arsC (Arsenate reductase), Bordetella pertussis

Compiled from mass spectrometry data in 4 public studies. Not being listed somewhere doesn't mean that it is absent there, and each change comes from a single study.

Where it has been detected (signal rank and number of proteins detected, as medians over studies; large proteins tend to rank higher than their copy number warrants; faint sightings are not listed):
- cultured cells	rank 350 of 1500 (4 studies, 250 to 1200)

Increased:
- Bordetella pertussis Tohama I cultured in Steiner-Scholte medium | iron-depleted vs iron-replete medium, hfq mutant | 1.5x (n=4)

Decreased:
- Bordetella pertussis Tohama I cultured in Steiner-Scholte medium | hfq deletion vs wild type, both in iron-replete medium | 1.8x (n=4)